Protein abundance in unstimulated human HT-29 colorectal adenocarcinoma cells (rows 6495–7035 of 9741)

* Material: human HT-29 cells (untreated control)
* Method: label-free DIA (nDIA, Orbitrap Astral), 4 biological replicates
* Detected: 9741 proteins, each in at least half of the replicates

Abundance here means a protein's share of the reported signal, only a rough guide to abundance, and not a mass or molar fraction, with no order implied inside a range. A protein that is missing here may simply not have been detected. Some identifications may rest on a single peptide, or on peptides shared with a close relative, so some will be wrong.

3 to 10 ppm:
* ABCA1 – Phospholipid-transporting ATPase ABCA1
* ABCA2 – ATP-binding cassette sub-family A member 2
* ABCD2 – ATP-binding cassette sub-family D member 2
* ABHD5 – 1-acylglycerol-3-phosphate O-acyltransferase ABHD5
* ABL1 – Tyrosine-protein kinase ABL1
* ABLIM2 – Actin-binding LIM protein 2
* ADCK5 – Uncharacterized aarF domain-containing protein kinase 5
* ADGRG6 – Adhesion G-protein coupled receptor G6
* ADRA2A – Alpha-2A adrenergic receptor
* AGAP2 – Arf-GAP with GTPase, ANK repeat and PH domain-containing protein 2
* AIG1 – Androgen-induced gene 1 protein
* AJUBA – LIM domain-containing protein ajuba
* AKAP10 – A-kinase anchor protein 10, mitochondrial
* ALKBH2 – DNA oxidative demethylase ALKBH2
* ALKBH3 – Alpha-ketoglutarate-dependent dioxygenase alkB homolog 3
* ALKBH8 – tRNA (carboxymethyluridine(34)-5-O)-methyltransferase ALKBH8
* ALMS1 – Centrosome-associated protein ALMS1
* AMACR – Alpha-methylacyl-CoA racemase
* AMT – Aminomethyltransferase, mitochondrial
* ANAPC10 – Anaphase-promoting complex subunit 10
* ANKRD12 – Ankyrin repeat domain-containing protein 12
* ANO1 – Anoctamin-1
* AP4E1 – AP-4 complex subunit epsilon-1
* AP5S1 – AP-5 complex subunit sigma-1
* APBB2 – Amyloid beta precursor protein binding family B member 2
* APEX2 – DNA-(apurinic or apyrimidinic site) endonuclease 2
* APH1A – Gamma-secretase subunit APH-1A
* ARID4A – AT-rich interactive domain-containing protein 4A
* ARID5B – AT-rich interactive domain-containing protein 5B
* ARK2N – Protein ARK2N
* ARL6 – ADP-ribosylation factor-like protein 6
* ASH1L – Histone-lysine N-methyltransferase ASH1L
* ASPM – Abnormal spindle-like microcephaly-associated protein
* ATCAY – Caytaxin
* ATE1 – Arginyl-tRNA--protein transferase 1
* ATF7 – Cyclic AMP-dependent transcription factor ATF-7
* ATG2B – Autophagy-related protein 2 homolog B
* ATP13A2 – Polyamine-transporting ATPase 13A2
* ATRIP – ATR-interacting protein
* B3GALT5 – Beta-1,3-galactosyltransferase 5
* B4GALT3 – Beta-1,4-galactosyltransferase 3
* BCLAF3 – BCLAF1 and THRAP3 family member 3
* BEND3 – BEN domain-containing protein 3
* BLM – RecQ-like DNA helicase BLM
* BLOC1S6 – Biogenesis of lysosome-related organelles complex 1 subunit 6
* BMP2K – BMP-2-inducible protein kinase
* BMP4 – Bone morphogenetic protein 4
* BRMS1L – Breast cancer metastasis-suppressor 1-like protein
* BRWD3 – Bromodomain and WD repeat-containing protein 3
* C14orf119 – Uncharacterized protein C14orf119
* C18orf21 – UPF0711 protein C18orf21
* C19orf25 – UPF0449 protein C19orf25
* C1GALT1 – Glycoprotein-N-acetylgalactosamine 3-beta-galactosyltransferase 1
* C1orf159 – Uncharacterized protein C1orf159
* C1orf174 – UPF0688 protein C1orf174
* C1orf226 – Uncharacterized protein C1orf226
* C1orf50 – Uncharacterized protein C1orf50
* C1RL – Complement C1r subcomponent-like protein
* C2CD2L – Phospholipid transfer protein C2CD2L
* C4orf33 – UPF0462 protein C4orf33
* C5orf24 – UPF0461 protein C5orf24
* C7orf25 – UPF0415 protein C7orf25
* CAMKMT – Calmodulin-lysine N-methyltransferase
* CASP10 – Caspase-10
* CASTOR2 – Cytosolic arginine sensor for mTORC1 subunit 2
* CBLB – E3 ubiquitin-protein ligase CBL-B
* CCDC174 – Coiled-coil domain-containing protein 174
* CCDC28A – Coiled-coil domain-containing protein 28A
* CD164 – Sialomucin core protein 24
* CD74 – HLA class II histocompatibility antigen gamma chain
* CDC25C – M-phase inducer phosphatase 3
* CDK10 – Cyclin-dependent kinase 10
* CDK5RAP2 – CDK5 regulatory subunit-associated protein 2
* CDKN1A – Cyclin-dependent kinase inhibitor 1
* CDKN2D – Cyclin-dependent kinase 4 inhibitor D
* CEBPZOS – Protein CEBPZOS
* CENPI – Centromere protein I
* CENPQ – Centromere protein Q
* CENPX – Centromere protein X
* CEP192 – Centrosomal protein of 192 kDa
* CEP350 – Centrosome-associated protein 350
* CEP85 – Centrosomal protein of 85 kDa
* CFAP36 – Cilia- and flagella-associated protein 36
* CHFR – E3 ubiquitin-protein ligase CHFR
* CHPF – Chondroitin sulfate synthase 2
* CKLF – Chemokine-like factor
* CLASRP – CLK4-associating serine/arginine rich protein
* CLDN2 – Claudin-2
* CLSTN1 – Calsyntenin-1
* CMTM7 – CKLF-like MARVEL transmembrane domain-containing protein 7
* COL6A5 – Collagen alpha-5(VI) chain
* COMMD1 – COMM domain-containing protein 1
* COX8A – Cytochrome c oxidase subunit 8A, mitochondrial
* CPEB2 – Cytoplasmic polyadenylation element-binding protein 2
* CRACR2A – EF-hand calcium-binding domain-containing protein 4B
* CRYBG2 – Beta/gamma crystallin domain-containing protein 2
* CSNK1G1 – Casein kinase I isoform gamma-1
* CSNK1G2 – Casein kinase I isoform gamma-2
* CTBS – Di-N-acetylchitobiase
* CTNNBIP1 – Beta-catenin-interacting protein 1
* DAB2 – Disabled homolog 2
* DALRD3 – DALR anticodon-binding domain-containing protein 3
* DCAF6 – DDB1- and CUL4-associated factor 6
* DCP2 – m7GpppN-mRNA hydrolase
* DDHD2 – Triacylglycerol hydrolase DDHD2
* DENND1A – DENN domain-containing protein 1A
* DENND3 – DENN domain-containing protein 3
* DEPDC7 – DEP domain-containing protein 7
* DGKA – Diacylglycerol kinase alpha
* DGKD – Diacylglycerol kinase delta
* DGKH – Diacylglycerol kinase eta
* DGLUCY – D-glutamate cyclase, mitochondrial
* DHRS13 – Dehydrogenase/reductase SDR family member 13
* DHRSX – Polyprenol dehydrogenase
* DLG4 – Disks large homolog 4
* DNA2 – DNA replication ATP-dependent helicase/nuclease DNA2
* DROSHA – Ribonuclease 3
* DUSP11 – RNA/RNP complex-1-interacting phosphatase
* DUSP22 – Dual specificity protein phosphatase 22
* EAPP – E2F-associated phosphoprotein
* EEF1AKMT4 – EEF1A lysine methyltransferase 4
* EEPD1 – Endonuclease/exonuclease/phosphatase family domain-containing protein 1
* ELF3 – ETS-related transcription factor Elf-3
* ENG – Endoglin
* ENTR1 – Endosome-associated-trafficking regulator 1
* EOGT – EGF domain-specific O-linked N-acetylglucosamine transferase
* EPB41L4B – Band 4.1-like protein 4B
* EPC2 – Enhancer of polycomb homolog 2
* ERCC4 – DNA repair endonuclease XPF
* ERCC8 – DNA excision repair protein ERCC-8
* ERVK3-1 – Endogenous retrovirus group K3 member 1
* ESAM – Endothelial cell-selective adhesion molecule
* FABP1 – Fatty acid-binding protein, liver
* FABP6 – Gastrotropin
* FAM110A – Protein FAM110A
* FAM117B – Protein FAM117B
* FAM133B – Protein FAM133B
* FAM168A – Protein FAM168A
* FAM83D – Protein FAM83D
* FAM83G – Protein FAM83G
* FAT3 – Protocadherin Fat 3
* FBH1 – F-box DNA helicase 1
* FBRS – Probable fibrosin-1
* FBXL20 – F-box/LRR-repeat protein 20
* FBXO21 – F-box only protein 21
* FBXO28 – F-box only protein 28
* FBXO42 – F-box only protein 42
* FBXW11 – F-box/WD repeat-containing protein 11
* FBXW8 – F-box/WD repeat-containing protein 8
* FEM1B – Protein fem-1 homolog B
* FER – Tyrosine-protein kinase Fer
* FEZ2 – Fasciculation and elongation protein zeta-2
* FGFR2 – Fibroblast growth factor receptor 2
* FIGNL1 – Fidgetin-like protein 1
* FIZ1 – Flt3-interacting zinc finger protein 1
* FKBPL – FK506-binding protein-like
* FLCN – Folliculin
* FOXA1 – Hepatocyte nuclear factor 3-alpha
* FOXJ3 – Forkhead box protein J3
* FOXP4 – Forkhead box protein P4
* FRK – Tyrosine-protein kinase FRK
* FYCO1 – FYVE and coiled-coil domain-containing protein 1
* FZD1 – Frizzled-1
* FZD2 – Frizzled-2
* FZD6 – Frizzled-6
* GAB1 – GRB2-associated-binding protein 1
* GABPB1 – GA-binding protein subunit beta-1
* GBA2 – Non-lysosomal glucosylceramidase
* GDPGP1 – GDP-D-glucose phosphorylase 1
* GGT7 – Glutathione hydrolase 7
* GIGYF1 – GRB10-interacting GYF protein 1
* GJB1 – Gap junction beta-1 protein
* GOLT1A – Vesicle transport protein GOT1A
* GPAT3 – Glycerol-3-phosphate acyltransferase 3
* GPC1 – Glypican-1
* GTPBP2 – GTP-binding protein 2
* GTPBP3 – 5-taurinomethyluridine-[tRNA] synthase subunit GTPB3, mitochondrial
* H3-3A – Histone H3.3
* HAUS2 – HAUS augmin-like complex subunit 2
* HAUS3 – HAUS augmin-like complex subunit 3
* HDAC4 – Histone deacetylase 4
* HEATR5A – HEAT repeat-containing protein 5A
* HERC6 – Probable E3 ubiquitin-protein ligase HERC6
* HFE – Hereditary hemochromatosis protein
* HMG20B – SWI/SNF-related matrix-associated actin-dependent regulator of chromatin subfamily E member 1-related
* HNF4G – Hepatocyte nuclear factor 4-gamma
* HOXA10 – Homeobox protein Hox-A10
* HOXA13 – Homeobox protein Hox-A13
* HSP90AB4P – Putative heat shock protein HSP 90-beta 4
* HSPBAP1 – HSPB1-associated protein 1
* ICE2 – Little elongation complex subunit 2
* IFI27 – Interferon alpha-inducible protein 27, mitochondrial
* IFITM10 – Interferon-induced transmembrane protein 10
* IFITM2 – Interferon-induced transmembrane protein 2
* IFRD2 – Interferon-related developmental regulator 2
* IFT140 – Intraflagellar transport protein 140 homolog
* IFT172 – Intraflagellar transport protein 172 homolog
* IFT20 – Intraflagellar transport protein 20 homolog
* IHH – Indian hedgehog protein
* IL1RAP – Interleukin-1 receptor accessory protein
* ING3 – Inhibitor of growth protein 3
* INPP5A – Inositol polyphosphate-5-phosphatase A
* IPO13 – Importin-13
* IRF2 – Interferon regulatory factor 2
* ISG20 – Interferon-stimulated gene 20 kDa protein
* ITPRIP – Inositol 1,4,5-trisphosphate receptor-interacting protein
* JMJD4 – 2-oxoglutarate and iron-dependent oxygenase JMJD4
* JMJD7 – Bifunctional peptidase and (3S)-lysyl hydroxylase JMJD7
* JRKL – Jerky protein homolog-like
* JUNB – Transcription factor JunB
* KANK1 – KN motif and ankyrin repeat domain-containing protein 1
* KANSL1 – KAT8 regulatory NSL complex subunit 1
* KAT2A – Histone acetyltransferase KAT2A
* KATNB1 – Katanin p80 WD40 repeat-containing subunit B1
* KBTBD11 – Kelch repeat and BTB domain-containing protein 11
* KCTD9 – BTB/POZ domain-containing protein KCTD9
* KDM2B – Lysine-specific demethylase 2B
* KHNYN – Protein KHNYN
* KIAA0930 – Uncharacterized protein KIAA0930
* KIAA1671 – Uncharacterized protein KIAA1671
* KIF12 – Kinesin-like protein KIF12
* KIF7 – Kinesin-like protein KIF7
* KLHDC7A – Kelch domain-containing protein 7A
* KLHL9 – Kelch-like protein 9
* KLK10 – Kallikrein-10
* KRIT1 – Krev interaction trapped protein 1
* KRT10 – Keratin, type I cytoskeletal 10
* KRT5 – Keratin, type II cytoskeletal 5
* KXD1 – KxDL motif-containing protein 1
* L3MBTL3 – Lethal(3)malignant brain tumor-like protein 3
* LAMB2 – Laminin subunit beta-2
* LCMT2 – tRNA wybutosine-synthesizing protein 4
* LDB1 – LIM domain-binding protein 1
* LGALS7 – Galectin-7
* LGALS9B – Galectin-9B
* LHFPL2 – LHFPL tetraspan subfamily member 2 protein
* LMBRD2 – G-protein coupled receptor-associated protein LMBRD2
* LOXL1 – Lysyl oxidase homolog 1
* LRP5 – Low-density lipoprotein receptor-related protein 5
* LRRC8C – Volume-regulated anion channel subunit LRRC8C
* LYN – Tyrosine-protein kinase Lyn
* LZTR1 – Leucine-zipper-like transcriptional regulator 1
* LZTS2 – Leucine zipper putative tumor suppressor 2
* MANBAL – Protein MANBAL
* MANEA – Glycoprotein endo-alpha-1,2-mannosidase
* MAP3K1 – Mitogen-activated protein kinase kinase kinase 1
* MAP3K5 – Mitogen-activated protein kinase kinase kinase 5
* MAP4K3 – Mitogen-activated protein kinase kinase kinase kinase 3
* MAPKAP1 – Target of rapamycin complex 2 subunit MAPKAP1
* MBD1 – Methyl-CpG-binding domain protein 1
* MCOLN1 – Mucolipin-1
* MCTP2 – Multiple C2 and transmembrane domain-containing protein 2
* MELK – Maternal embryonic leucine zipper kinase
* METTL14 – N(6)-adenosine-methyltransferase non-catalytic subunit METTL14
* METTL15P1 – Putative methyltransferase-like protein 15P1
* METTL9 – Protein-L-histidine N-pros-methyltransferase
* MGAT3 – Beta-1,4-mannosyl-glycoprotein 4-beta-N-acetylglucosaminyltransferase
* MINDY1 – Ubiquitin carboxyl-terminal hydrolase MINDY-1
* MIS12 – Protein MIS12 homolog
* MLLT11 – Protein AF1q
* MMP24 – Matrix metalloproteinase-24
* MND1 – Meiotic nuclear division protein 1 homolog
* MON1B – Vacuolar fusion protein MON1 homolog B
* MRPL32 – Large ribosomal subunit protein bL32m
* MRTFA – Myocardin-related transcription factor A
* MSANTD2 – Myb/SANT-like DNA-binding domain-containing protein 2
* MSL2 – E3 ubiquitin-protein ligase MSL2
* MSL3 – MSL complex subunit 3
* MT-CO3 – Cytochrome c oxidase subunit 3
* MTERF1 – Transcription termination factor 1, mitochondrial
* MTO1 – 5-taurinomethyluridine-[tRNA] synthase subunit MTO1, mitochondrial
* MTRES1 – Mitochondrial transcription rescue factor 1
* MTSS2 – Protein MTSS 2
* MYLK – Myosin light chain kinase, smooth muscle
* MYO10 – Unconventional myosin-X
* MYO18B – Unconventional myosin-XVIIIb
* MYORG – Myogenesis-regulating glycosidase
* NAB1 – NGFI-A-binding protein 1
* NAT1 – Arylamine N-acetyltransferase 1
* NAV1 – Neuron navigator 1
* NBL1 – Neuroblastoma suppressor of tumorigenicity 1
* NCS1 – Neuronal calcium sensor 1
* NDEL1 – Nuclear distribution protein nudE-like 1
* NDUFA4L2 – NADH dehydrogenase [ubiquinone] 1 alpha subcomplex subunit 4-like 2
* NEK3 – Serine/threonine-protein kinase Nek3
* NFKBIE – NF-kappa-B inhibitor epsilon
* NIPA1 – Magnesium transporter NIPA1
* NOSTRIN – Nostrin
* NPRL3 – GATOR1 complex protein NPRL3
* NR1H2 – Oxysterols receptor LXR-beta
* NRXN3 – Neurexin-3
* NSMAF – Protein FAN
* NUDT6 – Nucleoside diphosphate-linked moiety X motif 6
* NUS1 – Dehydrodolichyl diphosphate synthase complex subunit NUS1
* OFD1 – Centriole and centriolar satellite protein OFD1
* OPHN1 – Oligophrenin-1
* P2RX4 – P2X purinoceptor 4
* PAFAH2 – Platelet-activating factor acetylhydrolase 2, cytoplasmic
* PALM3 – Paralemmin-3
* PAM – Peptidyl-glycine alpha-amidating monooxygenase
* PAPOLG – Poly(A) polymerase gamma
* PARP16 – Protein mono-ADP-ribosyltransferase PARP16
* PARP2 – Poly [ADP-ribose] polymerase 2
* PAXIP1 – PAX-interacting protein 1
* PBLD – Phenazine biosynthesis-like domain-containing protein
* PCGF2 – Polycomb group RING finger protein 2
* PCGF3 – Polycomb group RING finger protein 3
* PDE3B – cGMP-inhibited 3',5'-cyclic phosphodiesterase 3B
* PDE4D – 3',5'-cyclic-AMP phosphodiesterase 4D
* PDSS2 – All trans-polyprenyl-diphosphate synthase PDSS2
* PDZK1 – Na(+)/H(+) exchange regulatory cofactor NHE-RF3
* PDZK1IP1 – PDZK1-interacting protein 1
* PEAK1 – Inactive tyrosine-protein kinase PEAK1
* PEX10 – Peroxisome biogenesis factor 10
* PGGHG – Protein-glucosylgalactosylhydroxylysine glucosidase
* PGS1 – CDP-diacylglycerol--glycerol-3-phosphate 3-phosphatidyltransferase, mitochondrial
* PHACTR2 – Phosphatase and actin regulator 2
* PHF10 – PHD finger protein 10
* PHF20L1 – PHD finger protein 20-like protein 1
* PIGG – GPI ethanolamine phosphate transferase 2, catalytic subunit
* PINX1 – PIN2/TERF1-interacting telomerase inhibitor 1
* PIP4P2 – Type 2 phosphatidylinositol 4,5-bisphosphate 4-phosphatase
* PLBD1 – Phospholipase B-like 1
* PLD1 – Phospholipase D1
* PLEKHA2 – Pleckstrin homology domain-containing family A member 2
* PLPP3 – Phospholipid phosphatase 3
* PLPP6 – Polyisoprenoid diphosphate/phosphate phosphohydrolase PLPP6
* PLTP – Phospholipid transfer protein
* PNPLA7 – Patatin-like phospholipase domain-containing protein 7
* POLE2 – DNA polymerase epsilon subunit 2
* POLK – DNA polymerase kappa
* POLR3K – DNA-directed RNA polymerase III subunit RPC10
* POM121 – Nuclear envelope pore membrane protein POM 121
* POMT1 – Protein O-mannosyl-transferase 1
* PPARG – Peroxisome proliferator-activated receptor gamma
* PPFIA3 – Liprin-alpha-3
* PPP1R13B – Apoptosis-stimulating of p53 protein 1
* PPP1R21 – Protein phosphatase 1 regulatory subunit 21
* PPP2R3A – Serine/threonine-protein phosphatase 2A regulatory subunit B'' subunit alpha
* PRDM10 – PR domain zinc finger protein 10
* PRKCZ – Protein kinase C zeta type
* PRMT7 – Protein arginine N-methyltransferase 7
* PSEN1 – Presenilin-1
* PTGS2 – Prostaglandin G/H synthase 2
* PTPRC – Receptor-type tyrosine-protein phosphatase C
* PTPRE – Receptor-type tyrosine-protein phosphatase epsilon
* PUS10 – tRNA pseudouridine synthase Pus10
* PUS3 – tRNA pseudouridine(38/39) synthase
* PYROXD1 – Pyridine nucleotide-disulfide oxidoreductase domain-containing protein 1
* QSER1 – Glutamine and serine-rich protein 1
* RAB11FIP5 – Rab11 family-interacting protein 5
* RAB24 – Ras-related protein Rab-24
* RAB2B – Ras-related protein Rab-2B
* RAB7B – Ras-related protein Rab-7b
* RABL2A – Rab-like protein 2A
* RAD17 – Cell cycle checkpoint protein RAD17
* RAD51AP1 – RAD51-associated protein 1
* RALGPS2 – Ras-specific guanine nucleotide-releasing factor RalGPS2
* RANBP6 – Ran-binding protein 6
* RAP1GAP2 – Rap1 GTPase-activating protein 2
* RAPGEF1 – Rap guanine nucleotide exchange factor 1
* RARB – Retinoic acid receptor beta
* RASA2 – Ras GTPase-activating protein 2
* RASSF7 – Ras association domain-containing protein 7
* RAVER2 – Ribonucleoprotein PTB-binding 2
* RB1CC1 – RB1-inducible coiled-coil protein 1
* RBBP8 – DNA endonuclease RBBP8
* RBFA – Putative ribosome-binding factor A, mitochondrial
* RBMX2 – RNA-binding motif protein, X-linked 2
* RCE1 – CAAX prenyl protease 2
* REG4 – Regenerating islet-derived protein 4
* RELB – Transcription factor RelB
* REN – Renin
* REPS2 – RalBP1-associated Eps domain-containing protein 2
* RFXAP – Regulatory factor X-associated protein
* RGL2 – Ral guanine nucleotide dissociation stimulator-like 2
* RGS20 – Regulator of G-protein signaling 20
* RHBDL2 – Rhomboid-related protein 2
* RHOB – Rho-related GTP-binding protein RhoB
* RIOK3 – Serine/threonine-protein kinase RIO3
* RIPK4 – Receptor-interacting serine/threonine-protein kinase 4
* RLF – Zinc finger protein Rlf
* RLIG1 – RNA ligase 1
* RNASEL – 2-5A-dependent ribonuclease
* RNF169 – E3 ubiquitin-protein ligase RNF169
* RNF170 – E3 ubiquitin-protein ligase RNF170
* RNPC3 – RNA-binding region-containing protein 3
* ROGDI – Protein rogdi homolog
* RPL22L1 – Ribosomal protein eL22-like
* RPUSD3 – Mitochondrial mRNA pseudouridine synthase RPUSD3
* RRAGA – Ras-related GTP-binding protein A
* RTL8A – Retrotransposon Gag-like protein 8A
* RUNDC1 – RUN domain-containing protein 1
* RUNX1 – Runt-related transcription factor 1
* SAPCD2 – Suppressor APC domain-containing protein 2
* SAV1 – Protein salvador homolog 1
* SCAI – Protein SCAI
* SCAP – Sterol regulatory element-binding protein cleavage-activating protein
* SDCBP2 – Syntenin-2
* SECISBP2 – Selenocysteine insertion sequence-binding protein 2
* SECISBP2L – Selenocysteine insertion sequence-binding protein 2-like
* SELENOK – Selenoprotein K
* SEMA3C – Semaphorin-3C
* SEMA4C – Semaphorin-4C
* SENP1 – Sentrin-specific protease 1
* SERINC3 – Serine incorporator 3
* SERPINA4 – Kallistatin
* SERPINE1 – Plasminogen activator inhibitor 1
* SH2B1 – SH2B adapter protein 1
* SH2D3A – SH2 domain-containing protein 3A
* SH3RF1 – E3 ubiquitin-protein ligase SH3RF1
* SHANK2 – SH3 and multiple ankyrin repeat domains protein 2
* SHC3 – SHC-transforming protein 3
* SIN3B – Paired amphipathic helix protein Sin3b
* SKA3 – Spindle and kinetochore-associated protein 3
* SKIL – Ski-like protein
* SLC11A2 – Natural resistance-associated macrophage protein 2
* SLC20A2 – Sodium-dependent phosphate transporter 2
* SLC25A44 – Solute carrier family 25 member 44
* SLC30A6 – Zinc transporter 6
* SLC35A1 – CMP-sialic acid transporter
* SLC35A3 – UDP-N-acetylglucosamine transporter
* SLC38A7 – Sodium-coupled neutral amino acid transporter 7
* SLC43A1 – Large neutral amino acids transporter small subunit 3
* SLC45A3 – Solute carrier family 45 member 3
* SLC9A8 – Sodium/hydrogen exchanger 8
* SLFN12 – Ribonuclease SLFN12
* SLIT1 – Slit homolog 1 protein
* SLITRK6 – SLIT and NTRK-like protein 6
* SMAD5 – Mothers against decapentaplegic homolog 5
* SMCR8 – Guanine nucleotide exchange protein SMCR8
* SMIM12 – Small integral membrane protein 12
* SMIM22 – Small integral membrane protein 22
* SMIM7 – Small integral membrane protein 7
* SMYD2 – N-lysine methyltransferase SMYD2
* SNX11 – Sorting nexin-11
* SOWAHB – Ankyrin repeat domain-containing protein SOWAHB
* SOX9 – Transcription factor SOX-9
* SP2 – Transcription factor Sp2
* SPDL1 – Protein Spindly
* SPEG – Striated muscle preferentially expressed protein kinase
* SPICE1 – Spindle and centriole-associated protein 1
* ST7 – Suppressor of tumorigenicity 7 protein
* STARD3NL – STARD3 N-terminal-like protein
* STK11IP – Serine/threonine-protein kinase 11-interacting protein
* STK35 – Serine/threonine-protein kinase 35
* STRA6 – Receptor for retinol uptake STRA6
* SULF2 – Extracellular sulfatase Sulf-2
* SUPT3H – Transcription initiation protein SPT3 homolog
* SUPT7L – STAGA complex 65 subunit gamma
* SYTL4 – Synaptotagmin-like protein 4
* TADA2B – Transcriptional adapter 2-beta
* TAF1 – Transcription initiation factor TFIID subunit 1
* TAF12 – Transcription initiation factor TFIID subunit 12
* TAF1C – TATA box-binding protein-associated factor RNA polymerase I subunit C
* TATDN2 – 3'-5' RNA nuclease TATDN2
* TBC1D30 – TBC1 domain family member 30
* TBC1D7 – TBC1 domain family member 7
* TBCK – TBC domain-containing protein kinase-like protein
* TBX3 – T-box transcription factor TBX3
* TEAD3 – Transcriptional enhancer factor TEF-5
* TENT4B – Terminal nucleotidyltransferase 4B
* TFAP4 – Transcription factor AP-4
* TFEB – Transcription factor EB
* TFPI – Tissue factor pathway inhibitor
* TGFB1 – Transforming growth factor beta-1 proprotein
* TGIF1 – Homeobox protein TGIF1
* TIMELESS – Protein timeless homolog
* TMEM132A – Transmembrane protein 132A
* TMEM141 – Transmembrane protein 141
* TMEM168 – Transmembrane protein 168
* TMEM185B – Transmembrane protein 185B
* TMEM38B – Trimeric intracellular cation channel type B
* TMEM50A – Transmembrane protein 50A
* TNRC6C – Trinucleotide repeat-containing gene 6C protein
* TNS2 – Tensin-2
* TOP3A – DNA topoisomerase 3-alpha
* TRAFD1 – TRAF-type zinc finger domain-containing protein 1
* TREX1 – Three-prime repair exonuclease 1
* TRIM13 – E3 ubiquitin-protein ligase TRIM13
* TRIM41 – E3 ubiquitin-protein ligase TRIM41
* TRIM44 – Tripartite motif-containing protein 44
* TRMT13 – tRNA:m(4)X modification enzyme TRM13 homolog
* TRPC4AP – Short transient receptor potential channel 4-associated protein
* TRPM7 – Transient receptor potential cation channel subfamily M member 7
* TRPS1 – Zinc finger transcription factor Trps1
* TSC1 – Hamartin
* TSPAN9 – Tetraspanin-9
* TSPOAP1 – Peripheral-type benzodiazepine receptor-associated protein 1
* TTC5 – Tetratricopeptide repeat protein 5
* TTYH3 – Protein tweety homolog 3
* TUBB8 – Tubulin beta-8 chain
* TUT4 – Terminal uridylyltransferase 4
* TYK2 – Non-receptor tyrosine-protein kinase TYK2
* TYSND1 – Peroxisomal leader peptide-processing protease
* UBA7 – Ubiquitin-like modifier-activating enzyme 7
* UBASH3B – Ubiquitin-associated and SH3 domain-containing protein B
* UBE3B – Ubiquitin-protein ligase E3B
* UBIAD1 – UbiA prenyltransferase domain-containing protein 1
* UBN1 – Ubinuclein-1
* UCK1 – Uridine-cytidine kinase 1
* UIMC1 – BRCA1-A complex subunit RAP80
* UPF3A – Regulator of nonsense transcripts 3A
* USP16 – Ubiquitin carboxyl-terminal hydrolase 16
* USP33 – Ubiquitin carboxyl-terminal hydrolase 33
* USP43 – Ubiquitin carboxyl-terminal hydrolase 43
* USP54 – Ubiquitin carboxyl-terminal hydrolase 54
* VANGL2 – Vang-like protein 2
* VARS2 – Valine--tRNA ligase, mitochondrial
* VPS13B – Intermembrane lipid transfer protein VPS13B
* VPS35L – VPS35 endosomal protein-sorting factor-like
* WASF1 – Actin-binding protein WASF1
* WASHC2C – WASH complex subunit 2C
* WDR47 – WD repeat-containing protein 47
* WDR54 – WD repeat-containing protein 54
* WDR59 – GATOR2 complex protein WDR59
* WDR83OS – PAT complex subunit Asterix
* WRAP53 – Telomerase Cajal body protein 1
* WWP2 – NEDD4-like E3 ubiquitin-protein ligase WWP2
* XIRP1 – Xin actin-binding repeat-containing protein 1
* YAF2 – YY1-associated factor 2
* ZAP70 – Tyrosine-protein kinase ZAP-70
* ZBTB11 – Zinc finger and BTB domain-containing protein 11
* ZBTB2 – Zinc finger and BTB domain-containing protein 2
* ZBTB40 – Zinc finger and BTB domain-containing protein 40
* ZC2HC1A – Zinc finger C2HC domain-containing protein 1A
* ZCCHC4 – rRNA N(6)-adenosine-methyltransferase ZCCHC4
* ZFYVE27 – Protrudin
* ZFYVE9 – Zinc finger FYVE domain-containing protein 9
* ZHX3 – Zinc fingers and homeoboxes protein 3
* ZNF106 – Zinc finger protein 106
* ZNF428 – Zinc finger protein 428
* ZNF444 – Zinc finger protein 444
* ZNF451 – E3 SUMO-protein ligase ZNF451
* ZNF48 – Zinc finger protein 48
* ZNF511 – Zinc finger protein 511
* ZNF629 – Zinc finger protein 629
* ZNF740 – Zinc finger protein 740
* ZNF8 – Zinc finger protein 8
* ZNF814 – Zinc finger protein 814
* ZNF92 – Zinc finger protein 92